# Kiaa1549 – KIAA1549 homolog in Rattus norvegicus [D3Z9D0]

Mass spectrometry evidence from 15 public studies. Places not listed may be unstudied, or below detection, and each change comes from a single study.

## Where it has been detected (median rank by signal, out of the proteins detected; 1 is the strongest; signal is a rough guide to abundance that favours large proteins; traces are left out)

* INS-1 cells — #890 of 5000 (1 study)
* medial prefrontal cortex — #1500 of 4500 (1 study)
* frontal cortex — #2200 of 6700 (1 study)
* neocortex — #1600 of 3300 (1 study)
* hippocampus — #2100 of 5600 (5 studies, 1500 to 2700)
* brain — #3100 of 6100 (2 studies, 2700 to 3500)
* cerebral cortex — #2600 of 3900 (1 study)
* cortical neurons — #3000 of 4700 (1 study)
* medial amygdala — #3000 of 4500 (1 study)
* nucleus accumbens — #3800 of 5900 (2 studies, 2600 to 5000)
* INS-1E cells — #5000 of 10000 (1 study)

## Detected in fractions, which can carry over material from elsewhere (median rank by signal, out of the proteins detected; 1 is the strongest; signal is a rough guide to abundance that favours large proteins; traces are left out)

* frontal cortex, synaptosomes — #1600 of 6700 (1 study)
* INS-1E cells, nucleus — #2300 of 9300 (1 study)

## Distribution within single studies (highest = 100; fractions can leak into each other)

* fractions of INS-1E cells: nucleus 100, membranes 41, whole 25, cytoplasm 3

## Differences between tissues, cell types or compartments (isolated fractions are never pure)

* cytoplasm vs total lysate — Rattus norvegicus INS-1E cells — 13-fold lower (n=3)
* nucleus vs total lysate — Rattus norvegicus INS-1E cells — 3.7-fold higher (n=3)